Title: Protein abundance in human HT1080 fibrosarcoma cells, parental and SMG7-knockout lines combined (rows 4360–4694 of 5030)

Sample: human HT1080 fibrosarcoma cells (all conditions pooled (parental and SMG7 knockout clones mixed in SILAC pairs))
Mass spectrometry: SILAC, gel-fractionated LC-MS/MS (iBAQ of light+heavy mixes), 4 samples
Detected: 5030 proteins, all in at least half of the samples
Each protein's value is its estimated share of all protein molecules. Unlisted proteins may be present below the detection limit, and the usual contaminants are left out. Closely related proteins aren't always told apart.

LARP6 [Q9BRS8] — 1.5 ppm
TIA1 [P31483] — 1.4 ppm, seen in 2 of 4
NAF1 [Q96HR8] — 1.4 ppm, seen in 3 of 4
CUSTOS [Q96C57] — 1.4 ppm, seen in 3 of 4
TRAF6 [Q9Y4K3] — 1.4 ppm
ZC3HAV1 [Q7Z2W4] — 1.4 ppm
PTRH1 [Q86Y79] — 1.4 ppm
LRRC20 [Q8TCA0] — 1.4 ppm
ZNHIT6 [Q9NWK9] — 1.4 ppm
GAS6 [Q14393] — 1.4 ppm
HPS6 [Q86YV9] — 1.4 ppm
AGO2 [Q9UKV8] — 1.4 ppm
TUBAL3 [A6NHL2] — 1.4 ppm, seen in 3 of 4
DIDO1 [Q9BTC0] — 1.4 ppm
FBXL8 [Q96CD0] — 1.4 ppm
PCBP4 [P57723] — 1.4 ppm, seen in 3 of 4
TEFM [Q96QE5] — 1.4 ppm
CDC37L1 [Q7L3B6] — 1.4 ppm, seen in 2 of 4
CMTR1 [Q8N1G2] — 1.4 ppm, seen in 3 of 4
ZC3H7A [Q8IWR0] — 1.4 ppm, seen in 3 of 4
TUSC2 [O75896] — 1.4 ppm, seen in 2 of 4
RHOT1 [Q8IXI2] — 1.4 ppm
GOLM2 [Q6P4E1] — 1.4 ppm, seen in 3 of 4
PBRM1 [Q86U86] — 1.4 ppm
TMEM161A [Q9NX61] — 1.4 ppm
MTX3 [Q5HYI7] — 1.4 ppm
DMAC2L [Q99766] — 1.4 ppm, seen in 3 of 4
RBM19 [Q9Y4C8] — 1.4 ppm
ZCCHC3 [Q9NUD5] — 1.4 ppm, seen in 3 of 4
GTF3C2 [Q8WUA4] — 1.4 ppm
ZNHIT3 [Q15649] — 1.4 ppm, seen in 3 of 4
DGLUCY [Q7Z3D6] — 1.4 ppm, seen in 3 of 4
PRKRIP1 [Q9H875] — 1.4 ppm, seen in 3 of 4
DSP [P15924] — 1.4 ppm
TSPYL1 [Q9H0U9] — 1.4 ppm
KIF11 [P52732] — 1.4 ppm
APTX [Q7Z2E3] — 1.4 ppm
FKBP14 [Q9NWM8] — 1.3 ppm, seen in 3 of 4
DYM [Q7RTS9] — 1.3 ppm
TGFB1 [P01137] — 1.3 ppm, seen in 3 of 4
HAUS5 [O94927] — 1.3 ppm, seen in 3 of 4
ABCB8 [Q9NUT2] — 1.3 ppm
CERS6 [Q6ZMG9] — 1.3 ppm
PC [P11498] — 1.3 ppm
LRP10 [Q7Z4F1] — 1.3 ppm, seen in 3 of 4
MDN1 [Q9NU22] — 1.3 ppm
DIPK2A [Q8NDZ4] — 1.3 ppm, seen in 2 of 4
MTR [Q99707] — 1.3 ppm, seen in 3 of 4
IGFBP7 [Q16270] — 1.3 ppm
UGCG [Q16739] — 1.3 ppm
CIB1 [Q99828] — 1.3 ppm
CTDP1 [Q9Y5B0] — 1.3 ppm, seen in 3 of 4
FKRP [Q9H9S5] — 1.3 ppm, seen in 3 of 4
PIGU [Q9H490] — 1.3 ppm
TRIM38 [O00635] — 1.3 ppm, seen in 3 of 4
METTL2B [Q6P1Q9] — 1.3 ppm, seen in 3 of 4
ITGA1 [P56199] — 1.3 ppm
TBCEL [Q5QJ74] — 1.3 ppm, seen in 3 of 4
NECAP1 [Q8NC96] — 1.3 ppm, seen in 3 of 4
ZNF740 [Q8NDX6] — 1.3 ppm, seen in 2 of 4
TMEM63B [Q5T3F8] — 1.3 ppm
COL6A1 [P12109] — 1.3 ppm, seen in 3 of 4
ERCC4 [Q92889] — 1.3 ppm
SMARCAD1 [Q9H4L7] — 1.3 ppm
SLC25A46 [Q96AG3] — 1.3 ppm, seen in 2 of 4
MED6 [O75586] — 1.3 ppm
SLC25A19 [Q9HC21] — 1.3 ppm
HELLS [Q9NRZ9] — 1.3 ppm
REPS1 [Q96D71] — 1.3 ppm
RBM28 [Q9NW13] — 1.2 ppm
TOM1L2 [Q6ZVM7] — 1.2 ppm
NDE1 [Q9NXR1] — 1.2 ppm
TRAPPC11 [Q7Z392] — 1.2 ppm
MAU2 [Q9Y6X3] — 1.2 ppm
GTPBP8 [Q8N3Z3] — 1.2 ppm, seen in 3 of 4
FAM210B [Q96KR6] — 1.2 ppm, seen in 3 of 4
ORC6 [Q9Y5N6] — 1.2 ppm, seen in 2 of 4
SLC12A4 [Q9UP95] — 1.2 ppm
HSPBAP1 [Q96EW2] — 1.2 ppm, seen in 3 of 4
ANAPC2 [Q9UJX6] — 1.2 ppm
AURKA [O14965] — 1.2 ppm
SARM1 [Q6SZW1] — 1.2 ppm
PRPF18 [Q99633] — 1.2 ppm, seen in 3 of 4
CASK [O14936] — 1.2 ppm
ARSA [P15289] — 1.2 ppm, seen in 2 of 4
DTNBP1 [Q96EV8] — 1.2 ppm, seen in 2 of 4
NEXN [Q0ZGT2] — 1.2 ppm
SCYL2 [Q6P3W7] — 1.2 ppm
TARS2 [Q9BW92] — 1.2 ppm
TJP1 [Q07157] — 1.2 ppm
UBL7 [Q96S82] — 1.2 ppm, seen in 2 of 4
S100A9 [P06702] — 1.2 ppm
KHDC4 [Q7Z7F0] — 1.2 ppm, seen in 3 of 4
CHD3 [Q12873] — 1.2 ppm
NADK2 [Q4G0N4] — 1.2 ppm, seen in 2 of 4
DNTTIP1 [Q9H147] — 1.2 ppm, seen in 3 of 4
LPGAT1 [Q92604] — 1.2 ppm
AGA [P20933] — 1.2 ppm
CTPS2 [Q9NRF8] — 1.2 ppm
ANAPC4 [Q9UJX5] — 1.2 ppm
RAB11FIP5 [Q9BXF6] — 1.2 ppm
MRPL52 [Q86TS9] — 1.2 ppm, seen in 2 of 4
CENPE [Q02224] — 1.2 ppm
SDHAF1 [A6NFY7] — 1.2 ppm, seen in 2 of 4
VPS52 [Q8N1B4] — 1.2 ppm
NSMCE3 [Q96MG7] — 1.1 ppm, seen in 2 of 4
APH1A [Q96BI3] — 1.1 ppm, seen in 2 of 4
RHOB [P62745] — 1.1 ppm, seen in 2 of 4
VIPAS39 [Q9H9C1] — 1.1 ppm, seen in 3 of 4
ZCCHC8 [Q6NZY4] — 1.1 ppm, seen in 3 of 4
FMR1 [Q06787] — 1.1 ppm
MLH1 [P40692] — 1.1 ppm
CCZ1/CCZ1B [P86791] — 1.1 ppm
MAN1A2 [O60476] — 1.1 ppm, seen in 3 of 4
SHFL [Q9NUL5] — 1.1 ppm, seen in 2 of 4
RRP36 [Q96EU6] — 1.1 ppm, seen in 2 of 4
PALS1 [Q8N3R9] — 1.1 ppm, seen in 3 of 4
ZNF638 [Q14966] — 1.1 ppm
ACYP2 [P14621] — 1.1 ppm, seen in 3 of 4
ASAP1 [Q9ULH1] — 1.1 ppm
TMEM87A [Q8NBN3] — 1.1 ppm
UHRF2 [Q96PU4] — 1.1 ppm
VPS8 [Q8N3P4] — 1.1 ppm
RUSF1 [Q96GQ5] — 1.1 ppm, seen in 3 of 4
POLA1 [P09884] — 1.1 ppm
MAN2B2 [Q9Y2E5] — 1.1 ppm
DSG2 [Q14126] — 1.1 ppm, seen in 3 of 4
FYCO1 [Q9BQS8] — 1.1 ppm, seen in 3 of 4
ADAMTS5 [Q9UNA0] — 1.1 ppm, seen in 3 of 4
DHRS11 [Q6UWP2] — 1.1 ppm
TACC1 [O75410] — 1.1 ppm
MGAT1 [P26572] — 1.1 ppm, seen in 2 of 4
SHROOM3 [Q8TF72] — 1.1 ppm
INTS12 [Q96CB8] — 1.1 ppm, seen in 3 of 4
PCBD1 [P61457] — 1.1 ppm, seen in 2 of 4
RARS2 [Q5T160] — 1.1 ppm
DOK1 [Q99704] — 1 ppm, seen in 3 of 4
PLXNA1 [Q9UIW2] — 1 ppm
ADD3 [Q9UEY8] — 1 ppm
USP8 [P40818] — 1 ppm
TRIM26 [Q12899] — 1 ppm
SAMD4B [Q5PRF9] — 1 ppm
GGA3 [Q9NZ52] — 1 ppm
WDR33 [Q9C0J8] — 1 ppm, seen in 3 of 4
CDK12 [Q9NYV4] — 1 ppm
RABEP1 [Q15276] — 1 ppm
VPS50 [Q96JG6] — 1 ppm
NUMBL [Q9Y6R0] — 1 ppm, seen in 2 of 4
RGL2 [O15211] — 1 ppm, seen in 3 of 4
KDM3B [Q7LBC6] — 1 ppm
WNK1 [Q9H4A3] — 1 ppm
VAV2 [P52735] — 1 ppm
SAMD1 [Q6SPF0] — 1 ppm, seen in 3 of 4
TMEM59 [Q9BXS4] — 1 ppm, seen in 2 of 4
PEDS1 [A5PLL7] — 1 ppm, seen in 2 of 4
PARP9 [Q8IXQ6] — 1 ppm
USP34 [Q70CQ2] — 0.99 ppm
PDK1 [Q15118] — 0.99 ppm
CENPM [Q9NSP4] — 0.99 ppm, seen in 2 of 4
REEP6 [Q96HR9] — 0.99 ppm, seen in 3 of 4
CASP2 [P42575] — 0.98 ppm
TAF6L [Q9Y6J9] — 0.98 ppm
RABGEF1 [Q9UJ41] — 0.98 ppm
KCTD15 [Q96SI1] — 0.98 ppm, seen in 2 of 4
GIT2 [Q14161] — 0.98 ppm, seen in 2 of 4
AP3S2/ARPIN [P59780] — 0.98 ppm, seen in 2 of 4
BAZ1B [Q9UIG0] — 0.98 ppm
B4GALT1 [P15291] — 0.98 ppm, seen in 2 of 4
TASOR [Q9UK61] — 0.98 ppm
PLCH1 [Q4KWH8] — 0.97 ppm
DERL2 [Q9GZP9] — 0.97 ppm, seen in 2 of 4
OTUD4 [Q01804] — 0.97 ppm
ELP4 [Q96EB1] — 0.97 ppm
RELCH [Q9P260] — 0.96 ppm
ANKZF1 [Q9H8Y5] — 0.96 ppm
TRMT11 [Q7Z4G4] — 0.96 ppm
SIRT5 [Q9NXA8] — 0.96 ppm, seen in 3 of 4
TNIK [Q9UKE5] — 0.95 ppm, seen in 3 of 4
FNBP1 [Q96RU3] — 0.95 ppm
PPP1R21 [Q6ZMI0] — 0.95 ppm, seen in 3 of 4
UCKL1 [Q9NWZ5] — 0.95 ppm
STARD4 [Q96DR4] — 0.94 ppm, seen in 3 of 4
LEMD3 [Q9Y2U8] — 0.94 ppm
RB1CC1 [Q8TDY2] — 0.94 ppm
MOB1B [Q7L9L4] — 0.94 ppm
MTMR14 [Q8NCE2] — 0.94 ppm, seen in 3 of 4
LPCAT3 [Q6P1A2] — 0.93 ppm
PHIP [Q8WWQ0] — 0.93 ppm
HSCB [Q8IWL3] — 0.93 ppm
MED10 [Q9BTT4] — 0.93 ppm, seen in 2 of 4
BAZ1A [Q9NRL2] — 0.92 ppm
MPHOSPH8 [Q99549] — 0.92 ppm
AARS2 [Q5JTZ9] — 0.92 ppm, seen in 3 of 4
SCAF1 [Q9H7N4] — 0.92 ppm, seen in 3 of 4
USP4 [Q13107] — 0.92 ppm
ATP6V0A1 [Q93050] — 0.92 ppm
TOR4A [Q9NXH8] — 0.92 ppm, seen in 3 of 4
CCDC59 [Q9P031] — 0.92 ppm, seen in 2 of 4
AGPAT1 [Q99943] — 0.91 ppm, seen in 3 of 4
REEP4 [Q9H6H4] — 0.91 ppm, seen in 2 of 4
SEMG1 [P04279] — 0.91 ppm, seen in 3 of 4
MED12 [Q93074] — 0.91 ppm
CMC4 [P56277] — 0.91 ppm
PIGG [Q5H8A4] — 0.91 ppm
BECN1 [Q14457] — 0.91 ppm, seen in 2 of 4
CTSH [P09668] — 0.9 ppm, seen in 2 of 4
FNBP1L [Q5T0N5] — 0.9 ppm, seen in 3 of 4
PPP2R5C [Q13362] — 0.9 ppm
NOM1 [Q5C9Z4] — 0.9 ppm
EXD2 [Q9NVH0] — 0.9 ppm
RBM45 [Q8IUH3] — 0.89 ppm
PTGFRN [Q9P2B2] — 0.89 ppm
CLN3 [Q13286] — 0.89 ppm, seen in 3 of 4
DAB2 [P98082] — 0.89 ppm, seen in 3 of 4
SELENOO [Q9BVL4] — 0.89 ppm
KIF13B [Q9NQT8] — 0.88 ppm
GATAD1 [Q8WUU5] — 0.88 ppm, seen in 3 of 4
MAP3K4 [Q9Y6R4] — 0.88 ppm
SEL1L3 [Q68CR1] — 0.88 ppm, seen in 2 of 4
NUDT12 [Q9BQG2] — 0.88 ppm, seen in 3 of 4
PTPN9 [P43378] — 0.87 ppm, seen in 3 of 4
STAG1 [Q8WVM7] — 0.87 ppm, seen in 3 of 4
MCUB [Q9NWR8] — 0.87 ppm, seen in 3 of 4
UTRN [P46939] — 0.86 ppm
THNSL1 [Q8IYQ7] — 0.85 ppm
CHEK1 [O14757] — 0.85 ppm, seen in 2 of 4
WAC [Q9BTA9] — 0.85 ppm, seen in 2 of 4
HEATR6 [Q6AI08] — 0.85 ppm
TRAF1 [Q13077] — 0.85 ppm, seen in 3 of 4
GAA [P10253] — 0.85 ppm
ORC4 [O43929] — 0.85 ppm
PUS3 [Q9BZE2] — 0.84 ppm
B3GALT6 [Q96L58] — 0.84 ppm
INTS7 [Q9NVH2] — 0.84 ppm
SERPINB1 [P30740] — 0.84 ppm, seen in 2 of 4
HLCS [P50747] — 0.84 ppm, seen in 3 of 4
PHKB [Q93100] — 0.84 ppm, seen in 3 of 4
VPS39 [Q96JC1] — 0.84 ppm, seen in 3 of 4
SYNC [Q9H7C4] — 0.83 ppm, seen in 3 of 4
USP13 [Q92995] — 0.83 ppm
PPP3CB [P16298] — 0.83 ppm, seen in 3 of 4
TMTC3 [Q6ZXV5] — 0.83 ppm
TLE3 [Q04726] — 0.82 ppm, seen in 3 of 4
RPS6KA1 [Q15418] — 0.81 ppm, seen in 3 of 4
YIPF3 [Q9GZM5] — 0.81 ppm, seen in 3 of 4
HSD3B7 [Q9H2F3] — 0.81 ppm, seen in 2 of 4
CNOT6L/CNOT6 [Q96LI5] — 0.81 ppm
NSMCE4A/EID3 [Q9NXX6] — 0.81 ppm
CCDC39 [Q9UFE4] — 0.81 ppm, seen in 2 of 4
MT1E/MT1M [P04732] — 0.81 ppm, seen in 2 of 4
INTS6 [Q9UL03] — 0.8 ppm, seen in 3 of 4
TRAFD1 [O14545] — 0.8 ppm
CDK5RAP1 [Q96SZ6] — 0.8 ppm, seen in 3 of 4
LRCH4 [O75427] — 0.8 ppm
CHPF [Q8IZ52] — 0.8 ppm
DST [Q03001] — 0.8 ppm
SFSWAP [Q12872] — 0.8 ppm
HEATR5A [Q86XA9] — 0.79 ppm, seen in 3 of 4
TDP1 [Q9NUW8] — 0.79 ppm
ZNF595/ZNF519/ZNF732/… [Q8IYB9] — 0.79 ppm
CDKAL1 [Q5VV42] — 0.79 ppm, seen in 2 of 4
PACS1 [Q6VY07] — 0.79 ppm
CTU2 [Q2VPK5] — 0.79 ppm
SETD7 [Q8WTS6] — 0.79 ppm, seen in 2 of 4
RALBP1 [Q15311] — 0.78 ppm, seen in 3 of 4
MRM2 [Q9UI43] — 0.78 ppm, seen in 3 of 4
SHKBP1 [Q8TBC3] — 0.78 ppm, seen in 3 of 4
PLCL2/PLCL1 [Q9UPR0] — 0.78 ppm, seen in 2 of 4
S100A8 [P05109] — 0.78 ppm, seen in 3 of 4
PPCDC [Q96CD2] — 0.78 ppm, seen in 2 of 4
SIRT3 [Q9NTG7] — 0.78 ppm
RASA3 [Q14644] — 0.78 ppm
ZFYVE1 [Q9HBF4] — 0.78 ppm
HERC1 [Q15751] — 0.77 ppm
ATG101 [Q9BSB4] — 0.77 ppm, seen in 3 of 4
MTA3 [Q9BTC8] — 0.77 ppm
ANKRD52 [Q8NB46] — 0.77 ppm
C5orf24 [Q7Z6I8] — 0.77 ppm, seen in 2 of 4
USF1 [P22415] — 0.76 ppm, seen in 2 of 4
PHF14 [O94880] — 0.76 ppm
MGRN1/RNF157 [O60291] — 0.76 ppm, seen in 3 of 4
CEP290 [O15078] — 0.75 ppm
SH3BP1 [Q9Y3L3] — 0.75 ppm, seen in 3 of 4
CCDC9 [Q9Y3X0] — 0.74 ppm, seen in 2 of 4
KDM5C [P41229] — 0.74 ppm
CLIP2 [Q9UDT6] — 0.73 ppm, seen in 3 of 4
BOD1L1 [Q8NFC6] — 0.72 ppm
NT5C3A [Q9H0P0] — 0.72 ppm, seen in 2 of 4
SYVN1 [Q86TM6] — 0.72 ppm, seen in 3 of 4
RIF1 [Q5UIP0] — 0.71 ppm
FUT8 [Q9BYC5] — 0.71 ppm, seen in 3 of 4
UCK1 [Q9HA47] — 0.71 ppm, seen in 2 of 4
CERCAM [Q5T4B2] — 0.71 ppm
POLD3 [Q15054] — 0.71 ppm, seen in 2 of 4
WDR37 [Q9Y2I8] — 0.71 ppm, seen in 3 of 4
CACNA2D1 [P54289] — 0.7 ppm
PPP1R10 [Q96QC0] — 0.7 ppm
HIP1R [O75146] — 0.69 ppm
NUDT14 [O95848] — 0.69 ppm, seen in 2 of 4
EPS15 [P42566] — 0.69 ppm
VCPIP1 [Q96JH7] — 0.69 ppm
SMUG1 [Q53HV7] — 0.69 ppm
AXL [P30530] — 0.68 ppm, seen in 3 of 4
TBC1D10A [Q9BXI6] — 0.68 ppm, seen in 3 of 4
PUM1 [Q14671] — 0.68 ppm, seen in 3 of 4
SLC66A2 [Q8N2U9] — 0.68 ppm, seen in 3 of 4
MYH7B [A7E2Y1] — 0.68 ppm
EP400 [Q96L91] — 0.68 ppm
MACROD1 [Q9BQ69] — 0.68 ppm, seen in 3 of 4
EFR3A [Q14156] — 0.67 ppm
PTK2 [Q05397] — 0.66 ppm, seen in 3 of 4
MIA3 [Q5JRA6] — 0.66 ppm
CXXC1 [Q9P0U4] — 0.66 ppm, seen in 3 of 4
FBXO30 [Q8TB52] — 0.66 ppm, seen in 3 of 4
STX6 [O43752] — 0.66 ppm, seen in 2 of 4
L2HGDH [Q9H9P8] — 0.66 ppm
TRMU [O75648] — 0.66 ppm, seen in 3 of 4
DOP1B [Q9Y3R5] — 0.66 ppm
LYZ [P61626] — 0.66 ppm, seen in 2 of 4
GBP2 [P32456] — 0.66 ppm, seen in 2 of 4
BAZ2A [Q9UIF9] — 0.65 ppm
EXOC6 [Q8TAG9] — 0.65 ppm
DDX49 [Q9Y6V7] — 0.65 ppm, seen in 3 of 4
CORO2B [Q9UQ03] — 0.65 ppm, seen in 2 of 4
PCNX3 [Q9H6A9] — 0.64 ppm
HILPDA [Q9Y5L2] — 0.64 ppm, seen in 2 of 4
ADNP [Q9H2P0] — 0.64 ppm
INTS4 [Q96HW7] — 0.64 ppm
PRSS23 [O95084] — 0.64 ppm, seen in 2 of 4
CHUK [O15111] — 0.63 ppm, seen in 3 of 4
PSEN1/PSEN2 [P49768] — 0.63 ppm, seen in 3 of 4
TTC27 [Q6P3X3] — 0.63 ppm, seen in 3 of 4
RBM12B [Q8IXT5] — 0.62 ppm
RUFY3 [Q7L099] — 0.62 ppm, seen in 2 of 4
PPP4R3B [Q5MIZ7] — 0.62 ppm, seen in 3 of 4